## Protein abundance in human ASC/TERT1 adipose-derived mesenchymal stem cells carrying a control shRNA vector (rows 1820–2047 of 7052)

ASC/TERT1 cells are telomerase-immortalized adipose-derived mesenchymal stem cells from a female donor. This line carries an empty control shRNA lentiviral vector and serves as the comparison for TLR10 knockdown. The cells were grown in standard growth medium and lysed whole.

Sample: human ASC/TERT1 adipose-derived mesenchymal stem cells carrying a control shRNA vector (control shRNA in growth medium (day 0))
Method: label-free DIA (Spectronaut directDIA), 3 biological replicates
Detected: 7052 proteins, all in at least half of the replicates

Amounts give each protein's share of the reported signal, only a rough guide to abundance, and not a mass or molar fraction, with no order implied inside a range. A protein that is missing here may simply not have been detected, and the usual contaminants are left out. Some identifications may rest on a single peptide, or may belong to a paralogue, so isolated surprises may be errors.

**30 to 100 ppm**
ABCA8 ABC-type organic anion transporter ABCA8
ABHD10 Palmitoyl-protein thioesterase ABHD10, mitochondrial
ACADSB Short/branched chain specific acyl-CoA dehydrogenase, mitochondrial
ACOT13 Acyl-coenzyme A thioesterase 13
ACTR1B Beta-centractin
ADD3 Gamma-adducin
AIDA Axin interactor, dorsalization-associated protein
AKAP10 A-kinase anchor protein 10, mitochondrial
AKR1C1 Aldo-keto reductase family 1 member C1
ALAD Delta-aminolevulinic acid dehydratase
ANKFY1 Rabankyrin-5
AP3S1 AP-3 complex subunit sigma-1
APPL1 DCC-interacting protein 13-alpha
APPL2 DCC-interacting protein 13-beta
ARL1 ADP-ribosylation factor-like protein 1
ARL6IP4 ADP-ribosylation factor-like protein 6-interacting protein 4
ARPP19 cAMP-regulated phosphoprotein 19
ARSA Arylsulfatase A
ASMTL Probable bifunctional dTTP/UTP pyrophosphatase/methyltransferase protein
ATOX1 Copper transport protein ATOX1
ATP10B Phospholipid-transporting ATPase VB
ATP6V1F V-type proton ATPase subunit F
ATXN7L3B Ataxin-7-like protein 3B
BANF1 Barrier-to-autointegration factor
BCLAF1 Bcl-2-associated transcription factor 1
BICC1 Protein bicaudal C homolog 1
BOP1 Ribosome biogenesis protein BOP1
BPNT2 Golgi-resident adenosine 3',5'-bisphosphate 3'-phosphatase
BZW2 eIF5-mimic protein 1
C6orf120 UPF0669 protein C6orf120
CBFB Core-binding factor subunit beta
CCAR1 Cell division cycle and apoptosis regulator protein 1
CCDC6 Coiled-coil domain-containing protein 6
CD2AP CD2-associated protein
CDC42BPA Serine/threonine-protein kinase MRCK alpha
CDC42EP4 Cdc42 effector protein 4
CDC42EP5 Cdc42 effector protein 5
CDK6 Cyclin-dependent kinase 6
CHORDC1 Cysteine and histidine-rich domain-containing protein 1
CLIP2 CAP-Gly domain-containing linker protein 2
CMBL Carboxymethylenebutenolidase homolog
CMC2 COX assembly mitochondrial protein 2 homolog
COL12A1 Collagen alpha-1(XII) chain
COL5A2 Collagen alpha-2(V) chain
COMMD9 COMM domain-containing protein 9
COPS7A COP9 signalosome complex subunit 7a
CPQ Carboxypeptidase Q
CPSF3 Cleavage and polyadenylation specificity factor subunit 3
CRK Adapter molecule crk
CSTF1 Cleavage stimulation factor subunit 1
CUL3 Cullin-3
CUL5 Cullin-5
CYP27A1 Sterol 26-hydroxylase, mitochondrial
DCTN4 Dynactin subunit 4
DCXR L-xylulose reductase
DDX18 ATP-dependent RNA helicase DDX18
DDX19A ATP-dependent RNA helicase DDX19A
DDX27 Probable ATP-dependent RNA helicase DDX27
DHCR7 7-dehydrocholesterol reductase
DNAJC8 DnaJ homolog subfamily C member 8
DNPH1 5-hydroxymethyl-dUMP N-hydrolase
DOCK7 Dedicator of cytokinesis protein 7
DST Dystonin
DUT Deoxyuridine 5'-triphosphate nucleotidohydrolase, mitochondrial
DYNLT1 Dynein light chain Tctex-type 1
ECHDC1 Ethylmalonyl-CoA decarboxylase
EIF2B3 Translation initiation factor eIF2B subunit gamma
EIF2B5 Translation initiation factor eIF2B subunit epsilon
EMILIN1 EMILIN-1
EML3 Echinoderm microtubule-associated protein-like 3
ENDOD1 Endonuclease domain-containing 1 protein
FABP3 Fatty acid-binding protein, heart
FAF1 FAS-associated factor 1
FAF2 FAS-associated factor 2
FEN1 Flap endonuclease 1
FLOT1 Flotillin-1
FYCO1 FYVE and coiled-coil domain-containing protein 1
GALM Galactose mutarotase
GALNT1 Polypeptide N-acetylgalactosaminyltransferase 1
GATD1 Glutamine amidotransferase-like class 1 domain-containing protein 1
GBF1 Golgi-specific brefeldin A-resistance guanine nucleotide exchange factor 1
GMPR2 GMP reductase 2
GNAQ Guanine nucleotide-binding protein G(q) subunit alpha
GOLGA3 Golgin subfamily A member 3
GOLGB1 Golgin subfamily B member 1
GRB2 Growth factor receptor-bound protein 2
GTF2F2 General transcription factor IIF subunit 2
HEXIM2 Protein HEXIM2
HM13 Signal peptide peptidase
HRH4 Histamine H4 receptor
HSD17B12 Very-long-chain 3-oxoacyl-CoA reductase
HSP90AB2P Putative heat shock protein HSP 90-beta 2
HSPBP1 Hsp70-binding protein 1
ICAM1 Intercellular adhesion molecule 1
IFT27 Intraflagellar transport protein 27 homolog
IGF2BP1 Insulin-like growth factor 2 mRNA-binding protein 1
ITSN1 Intersectin-1
KIF2A Kinesin-like protein KIF2A
LAMC1 Laminin subunit gamma-1
LEMD2 LEM domain-containing protein 2
LIN7C Protein lin-7 homolog C
LZTFL1 Leucine zipper transcription factor-like protein 1
MACROD1 ADP-ribose glycohydrolase MACROD1
MAPK3 Mitogen-activated protein kinase 3
MGAT1 Alpha-1,3-mannosyl-glycoprotein 2-beta-N-acetylglucosaminyltransferase
MMUT Methylmalonyl-CoA mutase, mitochondrial
MRPL18 Large ribosomal subunit protein uL18m
MRPL50 Large ribosomal subunit protein mL50
MRPS18B Small ribosomal subunit protein mS40
MRPS22 Small ribosomal subunit protein mS22
MRPS27 Small ribosomal subunit protein mS27
MRPS28 Small ribosomal subunit protein bS1m
MRPS35 Small ribosomal subunit protein mS35
MRPS7 Small ribosomal subunit protein uS7m
MTREX Exosome RNA helicase MTR4
MYBBP1A Myb-binding protein 1A
NAXE NAD(P)H-hydrate epimerase
NBAS NBAS subunit of NRZ tethering complex
NDRG3 Protein NDRG3
NHERF1 Na(+)/H(+) exchange regulatory cofactor NHE-RF1
NMI N-myc-interactor
NPC1 NPC intracellular cholesterol transporter 1
NQO2 Ribosyldihydronicotinamide dehydrogenase [quinone]
NSUN2 RNA cytosine C(5)-methyltransferase NSUN2
NT5DC2 5'-nucleotidase domain-containing protein 2
NUP133 Nuclear pore complex protein Nup133
NUP85 Nuclear pore complex protein Nup85
OSBPL3 Oxysterol-binding protein-related protein 3
PANK4 4'-phosphopantetheine phosphatase
PC Pyruvate carboxylase, mitochondrial
PCCA Propionyl-CoA carboxylase alpha chain, mitochondrial
PDE12 2',5'-phosphodiesterase 12
PDLIM2 PDZ and LIM domain protein 2
PDPR Pyruvate dehydrogenase phosphatase regulatory subunit, mitochondrial
PELP1 Proline-, glutamic acid- and leucine-rich protein 1
PES1 Pescadillo homolog
PFDN4 Prefoldin subunit 4
PIN4 Peptidyl-prolyl cis-trans isomerase NIMA-interacting 4
PITRM1 Presequence protease, mitochondrial
PLAA Phospholipase A-2-activating protein
POGLUT3 Protein O-glucosyltransferase 3
PPFIBP1 Liprin-beta-1
PPIC Peptidyl-prolyl cis-trans isomerase C
PPIG Peptidyl-prolyl cis-trans isomerase G
PPP1CC Serine/threonine-protein phosphatase PP1-gamma catalytic subunit
PPP1R9B Neurabin-2
PRKACB cAMP-dependent protein kinase catalytic subunit beta
PRPSAP2 Phosphoribosyl pyrophosphate synthase-associated protein 2
PSIP1 PC4 and SFRS1-interacting protein
PSMG1 Proteasome assembly chaperone 1
PTPN12 Tyrosine-protein phosphatase non-receptor type 12
PUDP Pseudouridine-5'-phosphatase
PURA Transcriptional activator protein Pur-alpha
PYCR3 Pyrroline-5-carboxylate reductase 3
PYM1 Partner of Y14 and mago
Q6ZTK2 Putative uncharacterized protein LOC400499
RAB13 Ras-related protein Rab-13
RAB2A Ras-related protein Rab-2A
RAB3GAP1 Rab3 GTPase-activating protein catalytic subunit
RAB5A Ras-related protein Rab-5A
RABAC1 Prenylated Rab acceptor protein 1
RAC1 Ras-related C3 botulinum toxin substrate 1
RAP1A Ras-related protein Rap-1A
RAVER1 Ribonucleoprotein PTB-binding 1
RBM10 RNA-binding protein 10
RBM25 RNA-binding protein 25
RBM3 RNA-binding protein 3
RDH11 Retinol dehydrogenase 11
RECK Reversion-inducing cysteine-rich protein with Kazal motifs
RFLNB Refilin-B
RNF213 E3 ubiquitin-protein ligase RNF213
ROCK1 Rho-associated protein kinase 1
RPA2 Replication protein A 32 kDa subunit
RPAP3 RNA polymerase II-associated protein 3
RPRD1B Regulation of nuclear pre-mRNA domain-containing protein 1B
RPS15 Small ribosomal subunit protein uS19
RRAGA Ras-related GTP-binding protein A
RTL8C Retrotransposon Gag-like protein 8C
SACM1L Phosphatidylinositol-3-phosphatase SAC1
SAMHD1 Deoxynucleoside triphosphate triphosphohydrolase SAMHD1
SASH1 SAM and SH3 domain-containing protein 1
SEC24C Protein transport protein Sec24C
SELENOM Selenoprotein M
SERPINB8 Serpin B8
SGTB Small glutamine-rich tetratricopeptide repeat-containing protein beta
SHC1 SHC-transforming protein 1
SKIC2 Superkiller complex protein 2
SLC44A1 Choline transporter-like protein 1
SMU1 WD40 repeat-containing protein SMU1
SNRPA U1 small nuclear ribonucleoprotein A
SNX27 Sorting nexin-27
SNX4 Sorting nexin-4
SON Protein SON
SORBS2 Sorbin and SH3 domain-containing protein 2
SRSF10 Serine/arginine-rich splicing factor 10
SSR3 Translocon-associated protein subunit gamma
STIM1 Stromal interaction molecule 1
STT3B Dolichyl-diphosphooligosaccharide--protein glycosyltransferase subunit STT3B
STXBP5 Syntaxin-binding protein 5
TAOK3 Serine/threonine-protein kinase TAO3
TBC1D5 TBC1 domain family member 5
TBCD Tubulin-specific chaperone D
TCERG1 Transcription elongation regulator 1
THUMPD1 THUMP domain-containing protein 1
TMED2 Transmembrane emp24 domain-containing protein 2
TMEM123 Porimin
TNFRSF10B Tumor necrosis factor receptor superfamily member 10B
TOLLIP Toll-interacting protein
TRAPPC2L Trafficking protein particle complex subunit 2-like protein
TRIP11 Thyroid receptor-interacting protein 11
TST Thiosulfate sulfurtransferase
UAP1L1 UDP-N-acetylhexosamine pyrophosphorylase-like protein 1
UBE2E3 Ubiquitin-conjugating enzyme E2 E3
UBQLN2 Ubiquilin-2
UCHL5 Ubiquitin carboxyl-terminal hydrolase isozyme L5
UQCRB Cytochrome b-c1 complex subunit 7
VAPB Vesicle-associated membrane protein-associated protein B/C
VPS25 Vacuolar protein-sorting-associated protein 25
WASH2P WAS protein family homolog 2
WASHC2A WASH complex subunit 2A
WASHC3 WASH complex subunit 3
WASHC5 WASH complex subunit 5
WDFY1 WD repeat and FYVE domain-containing protein 1
YTHDF3 YTH domain-containing family protein 3
ZFYVE19 Abscission/NoCut checkpoint regulator
ZNF207 BUB3-interacting and GLEBS motif-containing protein ZNF207
ZNF230 Zinc finger protein 230
ZPR1 Zinc finger protein ZPR1